**Caenorhabditis elegans NADAR domain-containing protein (CELE_T24A6.7)**

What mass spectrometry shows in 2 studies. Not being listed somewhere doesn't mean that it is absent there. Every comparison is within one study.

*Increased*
* UV-B (60 mJ/cm2, 6 h) vs mock treatment, in whole L1 larvae of Caenorhabditis elegans (wild type N2): 34-fold (n=5)
* UV-B (60 mJ/cm2, 6 h) vs mock treatment, in whole L1 larvae of Caenorhabditis elegans lin-52(n771) mutants: 180-fold (n=5)
* day 6 vs day 0, wild type, in insoluble protein aggregates from Caenorhabditis elegans: quantified only in wt D6 (n=3)